ARF GTPase-activating protein GIT1 isoform X1 (git1) in Danio rerio

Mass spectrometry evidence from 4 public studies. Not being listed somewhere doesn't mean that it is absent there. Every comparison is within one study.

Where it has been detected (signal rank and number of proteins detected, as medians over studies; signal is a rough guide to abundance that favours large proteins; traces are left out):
• embryo: #2300 of 7700 (1 study)
• PAC2 cells: #2700 of 6400 (1 study)
• ventricle: #2400 of 5000 (1 study)
• atrium: #2900 of 5300 (1 study)
• larval trunk: #4300 of 6800 (1 study)